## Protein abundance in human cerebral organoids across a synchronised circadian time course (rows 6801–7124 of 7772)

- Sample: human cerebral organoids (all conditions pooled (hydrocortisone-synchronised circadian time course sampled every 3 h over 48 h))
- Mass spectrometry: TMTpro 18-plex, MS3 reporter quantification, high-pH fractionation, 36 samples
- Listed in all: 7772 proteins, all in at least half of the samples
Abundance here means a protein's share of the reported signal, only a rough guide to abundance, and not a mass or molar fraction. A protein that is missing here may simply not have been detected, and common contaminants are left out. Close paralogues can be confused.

| Gene | Protein name | Abundance (ppm) | Seen in |
| --- | --- | --- | --- |
| IFNAR1 | Interferon alpha/beta receptor 1 | 1.7 | 18/36 |
| RAB32 | Ras-related protein Rab-32 | 1.7 | 18/36 |
| AMOTL1 | Angiomotin-like protein 1 | 1.7 | 36/36 |
| TGS1 | Trimethylguanosine synthase | 1.7 | 36/36 |
| FBXO3 | F-box only protein 3 | 1.7 | 36/36 |
| MYO9A | Unconventional myosin-IXa | 1.7 | 36/36 |
| EPHA5 | Ephrin type-A receptor 5 | 1.7 | 36/36 |
| JOSD2 | Josephin-2 | 1.7 | 18/36 |
| AVEN | Cell death regulator Aven | 1.7 | 36/36 |
| NDE1 | Nuclear distribution protein nudE homolog 1 | 1.7 | 36/36 |
| SEC11C | Signal peptidase complex catalytic subunit SEC11C | 1.7 | 36/36 |
| TSPYL2 | Testis-specific Y-encoded-like protein 2 | 1.7 | 36/36 |
| NEURL4 | Neuralized-like protein 4 | 1.7 | 36/36 |
| CDH10 | Cadherin-10 | 1.7 | 18/36 |
| TK2 | Thymidine kinase 2, mitochondrial | 1.7 | 36/36 |
| INPP1 | Inositol polyphosphate 1-phosphatase | 1.7 | 36/36 |
| PTPRJ | Receptor-type tyrosine-protein phosphatase eta | 1.7 | 36/36 |
| ZNF445 | Zinc finger protein 445 | 1.7 | 36/36 |
| TAF8 | Transcription initiation factor TFIID subunit 8 | 1.7 | 36/36 |
| NRN1 | Neuritin | 1.7 | 35/36 |
| PARD6G | Partitioning defective 6 homolog gamma | 1.7 | 36/36 |
| KLHL7 | Kelch-like protein 7 | 1.6 | 36/36 |
| NFYB | Nuclear transcription factor Y subunit beta | 1.6 | 36/36 |
| SNX25 | Sorting nexin-25 | 1.6 | 18/36 |
| C2orf72 | Uncharacterized protein C2orf72 | 1.6 | 36/36 |
| TMEM134 | Transmembrane protein 134 | 1.6 | 18/36 |
| ZMAT2 | Zinc finger matrin-type protein 2 | 1.6 | 36/36 |
| IQCE | IQ domain-containing protein E | 1.6 | 36/36 |
| BIN3 | Bridging integrator 3 | 1.6 | 36/36 |
| FAM219A | Protein FAM219A | 1.6 | 18/36 |
| ZEB1 | Zinc finger E-box-binding homeobox 1 | 1.6 | 36/36 |
| GAS2L1 | GAS2-like protein 1 | 1.6 | 36/36 |
| ZBTB8OS | Protein archease | 1.6 | 18/36 |
| GALNT18 | Polypeptide N-acetylgalactosaminyltransferase 18 | 1.6 | 36/36 |
| DOCK8 | Dedicator of cytokinesis protein 8 | 1.6 | 27/36 |
| FZD3 | Frizzled-3 | 1.6 | 36/36 |
| WTIP | Wilms tumor protein 1-interacting protein | 1.6 | 18/36 |
| HEATR3 | HEAT repeat-containing protein 3 | 1.6 | 18/36 |
| CLSTN2 | Calsyntenin-2 | 1.6 | 36/36 |
| SVOP | Synaptic vesicle 2-related protein | 1.6 | 33/36 |
| SH2B2 | SH2B adapter protein 2 | 1.6 | 36/36 |
| CYSTM1 | Cysteine-rich and transmembrane domain-containing protein 1 | 1.6 | 36/36 |
| ICA1L | Islet cell autoantigen 1-like protein | 1.6 | 18/36 |
| GRM8 | Metabotropic glutamate receptor 8 | 1.6 | 36/36 |
| SYNPR | Synaptoporin | 1.6 | 18/36 |
| ETNK1 | Ethanolamine kinase 1 | 1.6 | 18/36 |
| MED11 | Mediator of RNA polymerase II transcription subunit 11 | 1.6 | 18/36 |
| SLC25A42 | Mitochondrial coenzyme A transporter SLC25A42 | 1.6 | 36/36 |
| LMO4 | LIM domain transcription factor LMO4 | 1.6 | 36/36 |
| RAB40C | Ras-related protein Rab-40C | 1.6 | 36/36 |
| ADAM15 | Disintegrin and metalloproteinase domain-containing protein 15 | 1.6 | 32/36 |
| MTERF3 | Transcription termination factor 3, mitochondrial | 1.6 | 36/36 |
| KCTD18 | BTB/POZ domain-containing protein KCTD18 | 1.6 | 30/36 |
| TMEM38B | Trimeric intracellular cation channel type B | 1.6 | 31/36 |
| KHNYN | Protein KHNYN | 1.6 | 36/36 |
| KIF15 | Kinesin-like protein KIF15 | 1.6 | 18/36 |
| CAMK1 | Calcium/calmodulin-dependent protein kinase type 1 | 1.6 | 18/36 |
| PAPOLG | Poly(A) polymerase gamma | 1.6 | 18/36 |
| DHX35 | Probable ATP-dependent RNA helicase DHX35 | 1.6 | 18/36 |
| MBIP | MAP3K12-binding inhibitory protein 1 | 1.6 | 36/36 |
| XYLB | Xylulose kinase | 1.6 | 36/36 |
| SPHK2 | Sphingosine kinase 2 | 1.6 | 36/36 |
| ARHGEF6 | Rho guanine nucleotide exchange factor 6 | 1.6 | 32/36 |
| MENT | Protein MENT | 1.6 | 36/36 |
| XYLT1 | Xylosyltransferase 1 | 1.6 | 36/36 |
| ZSCAN26 | Zinc finger and SCAN domain-containing protein 26 | 1.6 | 18/36 |
| SGF29 | SAGA-associated factor 29 | 1.6 | 36/36 |
| ATXN1L | Ataxin-1-like | 1.6 | 36/36 |
| DTNB | Dystrobrevin beta | 1.6 | 18/36 |
| KLHL42 | Kelch-like protein 42 | 1.6 | 36/36 |
| HAPLN4 | Hyaluronan and proteoglycan link protein 4 | 1.6 | 36/36 |
| FNDC3B | Fibronectin type III domain-containing protein 3B | 1.6 | 18/36 |
| TUBGCP5 | Gamma-tubulin complex component 5 | 1.6 | 36/36 |
| MXRA7 | Matrix-remodeling-associated protein 7 | 1.6 | 36/36 |
| ALDH1L2 | Mitochondrial 10-formyltetrahydrofolate dehydrogenase | 1.5 | 36/36 |
| LZTR1 | Leucine-zipper-like transcriptional regulator 1 | 1.5 | 36/36 |
| DACT1 | Dapper homolog 1 | 1.5 | 36/36 |
| SLC4A10 | Sodium-driven chloride bicarbonate exchanger | 1.5 | 36/36 |
| GPBP1 | Vasculin | 1.5 | 18/36 |
| METTL9 | Protein-L-histidine N-pros-methyltransferase | 1.5 | 36/36 |
| FBXL2 | F-box/LRR-repeat protein 2 | 1.5 | 35/36 |
| ATR | Serine/threonine-protein kinase ATR | 1.5 | 36/36 |
| REEP4 | Receptor expression-enhancing protein 4 | 1.5 | 36/36 |
| STX10 | Syntaxin-10 | 1.5 | 18/36 |
| RBM3 | RNA-binding protein 3 | 1.5 | 36/36 |
| MSANTD4 | Myb/SANT-like DNA-binding domain-containing protein 4 | 1.5 | 18/36 |
| MRM2 | rRNA methyltransferase 2, mitochondrial | 1.5 | 18/36 |
| BNIP3L | BCL2/adenovirus E1B 19 kDa protein-interacting protein 3-like | 1.5 | 36/36 |
| CYB561D2 | Transmembrane reductase CYB561D2 | 1.5 | 18/36 |
| MAZ | Myc-associated zinc finger protein | 1.5 | 36/36 |
| ARHGAP33 | Rho GTPase-activating protein 33 | 1.5 | 35/36 |
| CSNK1G2 | Casein kinase I isoform gamma-2 | 1.5 | 18/36 |
| TBC1D20 | TBC1 domain family member 20 | 1.5 | 29/36 |
| RC3H2 | Roquin-2 | 1.5 | 36/36 |
| MAPKAP1 | Target of rapamycin complex 2 subunit MAPKAP1 | 1.5 | 36/36 |
| JMJD4 | 2-oxoglutarate and iron-dependent oxygenase JMJD4 | 1.5 | 36/36 |
| ARHGAP26 | Rho GTPase-activating protein 26 | 1.5 | 36/36 |
| CPZ | Carboxypeptidase Z | 1.5 | 36/36 |
| SZT2 | KICSTOR complex protein SZT2 | 1.5 | 36/36 |
| ST8SIA4 | CMP-N-acetylneuraminate-poly-alpha-2,8-sialyltransferase | 1.5 | 18/36 |
| USP38 | Ubiquitin carboxyl-terminal hydrolase 38 | 1.5 | 18/36 |
| CEP350 | Centrosome-associated protein 350 | 1.5 | 18/36 |
| TGIF2/TGIF1 | Homeobox protein TGIF2 | 1.5 | 36/36 |
| SOX6 | Transcription factor SOX-6 | 1.5 | 18/36 |
| ATMIN | ATM interactor | 1.5 | 36/36 |
| ITGB1BP1 | Integrin beta-1-binding protein 1 | 1.5 | 34/36 |
| CENPK | Centromere protein K | 1.5 | 18/36 |
| KIF3C | Kinesin-like protein KIF3C | 1.5 | 36/36 |
| CDKAL1 | Threonylcarbamoyladenosine tRNA methylthiotransferase | 1.5 | 36/36 |
| EPHX4 | Epoxide hydrolase 4 | 1.5 | 18/36 |
| TTYH2 | Protein tweety homolog 2 | 1.5 | 18/36 |
| LENG1 | Leukocyte receptor cluster member 1 | 1.5 | 36/36 |
| DTX3L | E3 ubiquitin-protein ligase DTX3L | 1.5 | 36/36 |
| CLDN5 | Claudin-5 | 1.5 | 18/36 |
| NUSAP1 | Nucleolar and spindle-associated protein 1 | 1.5 | 36/36 |
| MYORG | Myogenesis-regulating glycosidase | 1.5 | 36/36 |
| TMEM17 | Transmembrane protein 17 | 1.5 | 18/36 |
| ST8SIA2 | Alpha-2,8-sialyltransferase 8B | 1.5 | 36/36 |
| ZFP30/ZFP82 | Zinc finger protein 30 homolog | 1.5 | 36/36 |
| SPATA13 | Spermatogenesis-associated protein 13 | 1.5 | 36/36 |
| ILDR2 | Immunoglobulin-like domain-containing receptor 2 | 1.5 | 36/36 |
| NCCRP1 | F-box only protein 50 | 1.5 | 18/36 |
| TMEM132E | Transmembrane protein 132E | 1.5 | 36/36 |
| FHIP1B | FHF complex subunit HOOK-interacting protein 1B | 1.4 | 36/36 |
| DFFB | DNA fragmentation factor subunit beta | 1.4 | 35/36 |
| ADRA2A | Alpha-2A adrenergic receptor | 1.4 | 36/36 |
| LGALS8 | Galectin-8 | 1.4 | 18/36 |
| STN1 | CST complex subunit STN1 | 1.4 | 36/36 |
| TCEA2 | Transcription elongation factor A protein 2 | 1.4 | 18/36 |
| LZTS3 | Leucine zipper putative tumor suppressor 3 | 1.4 | 36/36 |
| TAF6L | TAF6-like RNA polymerase II p300/CBP-associated factor-associated factor 65 kDa subunit 6L | 1.4 | 36/36 |
| CC2D2A | Coiled-coil and C2 domain-containing protein 2A | 1.4 | 36/36 |
| MAPK6 | Mitogen-activated protein kinase 6 | 1.4 | 18/36 |
| TBC1D30 | TBC1 domain family member 30 | 1.4 | 18/36 |
| ADAMTS9 | A disintegrin and metalloproteinase with thrombospondin motifs 9 | 1.4 | 35/36 |
| ZBTB40 | Zinc finger and BTB domain-containing protein 40 | 1.4 | 36/36 |
| DOCK9 | Dedicator of cytokinesis protein 9 | 1.4 | 18/36 |
| PCNT | Pericentrin | 1.4 | 36/36 |
| GLTP | Glycolipid transfer protein | 1.4 | 18/36 |
| FKRP | Ribitol 5-phosphate transferase FKRP | 1.4 | 36/36 |
| HMG20B | SWI/SNF-related matrix-associated actin-dependent regulator of chromatin subfamily E member 1-related | 1.4 | 18/36 |
| HCN3 | Potassium/sodium hyperpolarization-activated cyclic nucleotide-gated channel 3 | 1.4 | 18/36 |
| UQCC4 | Ubiquinol-cytochrome c reductase complex assembly factor 4 | 1.4 | 36/36 |
| EMILIN2 | EMILIN-2 | 1.4 | 18/36 |
| OTUD1 | OTU domain-containing protein 1 | 1.4 | 18/36 |
| MID1IP1 | Mid1-interacting protein 1 | 1.4 | 36/36 |
| CCDC12 | Coiled-coil domain-containing protein 12 | 1.4 | 18/36 |
| ECT2 | Protein ECT2 | 1.4 | 18/36 |
| CNOT4 | CCR4-NOT transcription complex subunit 4 | 1.4 | 36/36 |
| BRINP1 | BMP/retinoic acid-inducible neural-specific protein 1 | 1.4 | 36/36 |
| GPRC5C | G-protein coupled receptor family C group 5 member C | 1.4 | 36/36 |
| VPS72 | Vacuolar protein sorting-associated protein 72 homolog | 1.4 | 18/36 |
| SPTBN4 | Spectrin beta chain, non-erythrocytic 4 | 1.4 | 36/36 |
| CHD9 | Chromodomain-helicase-DNA-binding protein 9 | 1.4 | 36/36 |
| EFR3A | Protein EFR3 homolog A | 1.4 | 36/36 |
| TBC1D14 | TBC1 domain family member 14 | 1.4 | 36/36 |
| GREM2 | Gremlin-2 | 1.4 | 36/36 |
| CSDC2 | Cold shock domain-containing protein C2 | 1.4 | 18/36 |
| QSER1 | Glutamine and serine-rich protein 1 | 1.3 | 18/36 |
| USP34 | Ubiquitin carboxyl-terminal hydrolase 34 | 1.3 | 36/36 |
| SUSD5 | Sushi domain-containing protein 5 | 1.3 | 33/36 |
| ERMN | Ermin | 1.3 | 18/36 |
| PTX3 | Pentraxin-related protein PTX3 | 1.3 | 32/36 |
| RAD17 | Cell cycle checkpoint protein RAD17 | 1.3 | 33/36 |
| NHSL2 | NHS-like protein 2 | 1.3 | 36/36 |
| CMC2 | COX assembly mitochondrial protein 2 homolog | 1.3 | 36/36 |
| WNT1 | Proto-oncogene Wnt-1 | 1.3 | 36/36 |
| GEMIN8 | Gem-associated protein 8 | 1.3 | 36/36 |
| MANBAL | Protein MANBAL | 1.3 | 36/36 |
| MERTK | Tyrosine-protein kinase Mer | 1.3 | 36/36 |
| LIN54 | Protein lin-54 homolog | 1.3 | 18/36 |
| HEATR5A | HEAT repeat-containing protein 5A | 1.3 | 18/36 |
| ATF6 | Cyclic AMP-dependent transcription factor ATF-6 alpha | 1.3 | 36/36 |
| SLBP | Histone RNA hairpin-binding protein | 1.3 | 36/36 |
| RETREG2 | Reticulophagy regulator 2 | 1.3 | 18/36 |
| JRKL | Jerky protein homolog-like | 1.3 | 36/36 |
| BAZ2B | Bromodomain adjacent to zinc finger domain protein 2B | 1.3 | 36/36 |
| PHETA1 | Sesquipedalian-1 | 1.3 | 36/36 |
| MICU2 | Calcium uptake protein 2, mitochondrial | 1.3 | 36/36 |
| TTN | Titin | 1.3 | 18/36 |
| SNAPC4 | snRNA-activating protein complex subunit 4 | 1.3 | 18/36 |
| ACSL6 | Long-chain-fatty-acid--CoA ligase 6 | 1.3 | 36/36 |
| GORAB | RAB6-interacting golgin | 1.3 | 36/36 |
| MANEAL | Glycoprotein endo-alpha-1,2-mannosidase-like protein | 1.3 | 36/36 |
| ATP13A2 | Polyamine-transporting ATPase 13A2 | 1.3 | 36/36 |
| PELI1 | E3 ubiquitin-protein ligase pellino homolog 1 | 1.3 | 18/36 |
| LOXL1 | Lysyl oxidase homolog 1 | 1.3 | 36/36 |
| SESN3 | Sestrin-3 | 1.3 | 36/36 |
| PXMP2 | Peroxisomal membrane protein 2 | 1.3 | 36/36 |
| LIN9 | Protein lin-9 homolog | 1.3 | 36/36 |
| KLHL25 | Kelch-like protein 25 | 1.3 | 35/36 |
| CHGB | Secretogranin-1 | 1.3 | 36/36 |
| JAKMIP3 | Janus kinase and microtubule-interacting protein 3 | 1.3 | 36/36 |
| LRCH4 | Leucine-rich repeat and calponin homology domain-containing protein 4 | 1.3 | 35/36 |
| NSUN4 | 5-cytosine rRNA methyltransferase NSUN4 | 1.3 | 18/36 |
| SELENOO | Protein adenylyltransferase SelO, mitochondrial | 1.3 | 36/36 |
| KATNBL1 | KATNB1-like protein 1 | 1.3 | 36/36 |
| ECD | Protein ecdysoneless homolog | 1.3 | 36/36 |
| TMEM163 | Transmembrane protein 163 | 1.3 | 36/36 |
| EPB41L4A | Band 4.1-like protein 4A | 1.3 | 25/36 |
| FADS3 | Fatty acid desaturase 3 | 1.3 | 18/36 |
| NECAB1 | N-terminal EF-hand calcium-binding protein 1 | 1.3 | 36/36 |
| FRMD4B | FERM domain-containing protein 4B | 1.3 | 18/36 |
| TPCN1 | Two pore channel protein 1 | 1.3 | 36/36 |
| LYSMD3 | LysM and putative peptidoglycan-binding domain-containing protein 3 | 1.2 | 18/36 |
| DNAJC25 | DnaJ homolog subfamily C member 25 | 1.2 | 36/36 |
| TERF1 | Telomeric repeat-binding factor 1 | 1.2 | 36/36 |
| PRKAB2 | 5'-AMP-activated protein kinase subunit beta-2 | 1.2 | 18/36 |
| HEG1 | Protein HEG homolog 1 | 1.2 | 18/36 |
| PTCD1 | Pentatricopeptide repeat-containing protein 1, mitochondrial | 1.2 | 36/36 |
| PRMT6 | Protein arginine N-methyltransferase 6 | 1.2 | 36/36 |
| GTPBP3 | 5-taurinomethyluridine-[tRNA] synthase subunit GTPB3, mitochondrial | 1.2 | 18/36 |
| PHACTR1 | Phosphatase and actin regulator 1 | 1.2 | 18/36 |
| KLF12 | Krueppel-like factor 12 | 1.2 | 18/36 |
| HOXB6 | Homeobox protein Hox-B6 | 1.2 | 36/36 |
| GPS2 | G protein pathway suppressor 2 | 1.2 | 36/36 |
| CAMKK1 | Calcium/calmodulin-dependent protein kinase kinase 1 | 1.2 | 36/36 |
| BLOC1S6 | Biogenesis of lysosome-related organelles complex 1 subunit 6 | 1.2 | 18/36 |
| KLHDC4 | Kelch domain-containing protein 4 | 1.2 | 18/36 |
| TOE1 | Target of EGR1 protein 1 | 1.2 | 18/36 |
| MTSS1 | Protein MTSS 1 | 1.2 | 36/36 |
| CDK14 | Cyclin-dependent kinase 14 | 1.2 | 18/36 |
| NPDC1 | Neural proliferation differentiation and control protein 1 | 1.2 | 18/36 |
| KIAA1549L | UPF0606 protein KIAA1549L | 1.2 | 36/36 |
| ZNF580 | Zinc finger protein 580 | 1.2 | 36/36 |
| CLDN3 | Claudin-3 | 1.2 | 36/36 |
| NFKBIA | NF-kappa-B inhibitor alpha | 1.2 | 36/36 |
| THSD4 | Thrombospondin type-1 domain-containing protein 4 | 1.2 | 32/36 |
| RNF34 | E3 ubiquitin-protein ligase RNF34 | 1.2 | 34/36 |
| SGSM2 | Small G protein signaling modulator 2 | 1.2 | 18/36 |
| ZIC1 | Zinc finger protein ZIC 1 | 1.2 | 18/36 |
| NYAP1 | Neuronal tyrosine-phosphorylated phosphoinositide-3-kinase adapter 1 | 1.2 | 36/36 |
| MAFK | Transcription factor MafK | 1.2 | 18/36 |
| TMEM151B | Transmembrane protein 151B | 1.2 | 36/36 |
| ABCA8/ABCA9 | ABC-type organic anion transporter ABCA8 | 1.2 | 18/36 |
| KCNN3 | Small conductance calcium-activated potassium channel protein 3 | 1.2 | 36/36 |
| CHST10 | Carbohydrate sulfotransferase 10 | 1.2 | 18/36 |
| FAM89B | Leucine repeat adapter protein 25 | 1.2 | 36/36 |
| MGME1 | Mitochondrial genome maintenance exonuclease 1 | 1.2 | 18/36 |
| TMEM160 | Transmembrane protein 160 | 1.2 | 18/36 |
| C9orf40 | Uncharacterized protein C9orf40 | 1.2 | 36/36 |
| NBEAL1 | Neurobeachin-like protein 1 | 1.2 | 18/36 |
| FBP2/FBP1 | Fructose-1,6-bisphosphatase isozyme 2 | 1.2 | 18/36 |
| AKNA | Microtubule organization protein AKNA | 1.2 | 36/36 |
| FBN3 | Fibrillin-3 | 1.2 | 36/36 |
| SLC25A33 | Solute carrier family 25 member 33 | 1.2 | 36/36 |
| FHOD1 | FH1/FH2 domain-containing protein 1 | 1.2 | 36/36 |
| CEP89 | Centrosomal protein of 89 kDa | 1.2 | 36/36 |
| PEX10 | Peroxisome biogenesis factor 10 | 1.2 | 36/36 |
| FZR1 | Fizzy-related protein homolog | 1.2 | 18/36 |
| DMRT3 | Doublesex- and mab-3-related transcription factor 3 | 1.2 | 36/36 |
| ZNF592 | Zinc finger protein 592 | 1.2 | 18/36 |
| NSMCE2 | E3 SUMO-protein ligase NSE2 | 1.2 | 36/36 |
| DENND5A | DENN domain-containing protein 5A | 1.2 | 18/36 |
| SERF2 | Small EDRK-rich factor 2 | 1.2 | 36/36 |
| LCORL | Ligand-dependent nuclear receptor corepressor-like protein | 1.2 | 36/36 |
| C2CD2 | C2 domain-containing protein 2 | 1.2 | 18/36 |
| BTBD8 | BTB/POZ domain-containing protein 8 | 1.2 | 36/36 |
| ZDHHC20 | Palmitoyltransferase ZDHHC20 | 1.2 | 18/36 |
| FCHO1 | F-BAR domain only protein 1 | 1.2 | 18/36 |
| KCND2 | A-type voltage-gated potassium channel KCND2 | 1.2 | 36/36 |
| ATXN1 | Ataxin-1 | 1.2 | 36/36 |
| ZNF644 | Zinc finger protein 644 | 1.2 | 36/36 |
| MAST2 | Microtubule-associated serine/threonine-protein kinase 2 | 1.1 | 18/36 |
| RBL2 | Retinoblastoma-like protein 2 | 1.1 | 36/36 |
| PLEKHO2 | Pleckstrin homology domain-containing family O member 2 | 1.1 | 36/36 |
| SULT1E1 | Sulfotransferase 1E1 | 1.1 | 35/36 |
| DIPK1A | Divergent protein kinase domain 1A | 1.1 | 36/36 |
| GLI3 | Transcriptional activator GLI3 | 1.1 | 36/36 |
| GGT1/GGT3P/GGTLC2/… | Glutathione hydrolase 1 proenzyme | 1.1 | 36/36 |
| EPDR1 | Mammalian ependymin-related protein 1 | 1.1 | 36/36 |
| LRRC45 | Leucine-rich repeat-containing protein 45 | 1.1 | 36/36 |
| CROT | Peroxisomal carnitine O-octanoyltransferase | 1.1 | 18/36 |
| RRP36 | Ribosomal RNA processing protein 36 homolog | 1.1 | 36/36 |
| SNX19 | Sorting nexin-19 | 1.1 | 36/36 |
| PALM3 | Paralemmin-3 | 1.1 | 18/36 |
| SNX14 | Sorting nexin-14 | 1.1 | 29/36 |
| KLHDC8B | Kelch domain-containing protein 8B | 1.1 | 32/36 |
| SNX21 | Sorting nexin-21 | 1.1 | 36/36 |
| PRSS12 | Neurotrypsin | 1.1 | 33/36 |
| ZFHX4 | Zinc finger homeobox protein 4 | 1.1 | 18/36 |
| PNO1 | RNA-binding protein PNO1 | 1.1 | 36/36 |
| NPTXR | Neuronal pentraxin receptor | 1.1 | 36/36 |
| MTFMT | Methionyl-tRNA formyltransferase, mitochondrial | 1.1 | 18/36 |
| CCNT2 | Cyclin-T2 | 1.1 | 36/36 |
| JPT1 | Jupiter microtubule associated homolog 1 | 1.1 | 36/36 |
| STX3 | Syntaxin-3 | 1.1 | 36/36 |
| KAT6B | Histone acetyltransferase KAT6B | 1.1 | 36/36 |
| TINF2 | TERF1-interacting nuclear factor 2 | 1.1 | 18/36 |
| RHBDD1 | Rhomboid-related protein 4 | 1.1 | 18/36 |
| PLAC9 | Placenta-specific protein 9 | 1.1 | 36/36 |
| PCDHB16 | Protocadherin beta-16 | 1.1 | 35/36 |
| KAT5 | Histone acetyltransferase KAT5 | 1.1 | 18/36 |
| MORC3 | MORC family CW-type zinc finger protein 3 | 1.1 | 36/36 |
| TMCC2 | Transmembrane and coiled-coil domains protein 2 | 1.1 | 18/36 |
| ZFY/ZFX | Zinc finger Y-chromosomal protein | 1.1 | 18/36 |
| ENTR1 | Endosome-associated-trafficking regulator 1 | 1.1 | 18/36 |
| NFYA | Nuclear transcription factor Y subunit alpha | 1.1 | 18/36 |
| MAST4 | Microtubule-associated serine/threonine-protein kinase 4 | 1.1 | 18/36 |
| RPS6KA4 | Ribosomal protein S6 kinase alpha-4 | 1.1 | 36/36 |
| FRMD5 | FERM domain-containing protein 5 | 1.1 | 18/36 |
| TRO | Trophinin | 1.1 | 36/36 |
| RBMS2 | RNA-binding motif, single-stranded-interacting protein 2 | 1.1 | 36/36 |
| DGKD | Diacylglycerol kinase delta | 1.1 | 30/36 |
| PCDH10 | Protocadherin-10 | 1.1 | 36/36 |
| ROPN1L | Ropporin-1-like protein | 1.1 | 18/36 |
| RARS2 | Probable arginine--tRNA ligase, mitochondrial | 1.1 | 36/36 |
| MAPKBP1 | Mitogen-activated protein kinase-binding protein 1 | 1.1 | 18/36 |
| CNTN4 | Contactin-4 | 1.1 | 36/36 |
| DHX37 | Probable ATP-dependent RNA helicase DHX37 | 1.1 | 36/36 |
| RPS6KA2 | Ribosomal protein S6 kinase alpha-2 | 1.1 | 36/36 |
| ZNF740 | Zinc finger protein 740 | 1.1 | 18/36 |
| MEX3B | RNA-binding protein MEX3B | 1.1 | 36/36 |
| ZBTB17 | Zinc finger and BTB domain-containing protein 17 | 1.1 | 18/36 |
| CDAN1 | Codanin-1 | 1 | 36/36 |
| MAP6D1 | MAP6 domain-containing protein 1 | 1 | 36/36 |
| RPF1 | Ribosome production factor 1 | 1 | 36/36 |
| EIF2AK3 | Eukaryotic translation initiation factor 2-alpha kinase 3 | 1 | 34/36 |
| ITM2B | Integral membrane protein 2B | 1 | 36/36 |
| SEMA4G | Semaphorin-4G | 1 | 36/36 |
| TNS1 | Tensin-1 | 1 | 35/36 |
| SLX9 | Ribosome biogenesis protein SLX9 homolog | 1 | 36/36 |
| SLC67A1 | Solute carrier family 67 member A1 | 1 | 36/36 |
| MIIP | Migration and invasion-inhibitory protein | 1 | 36/36 |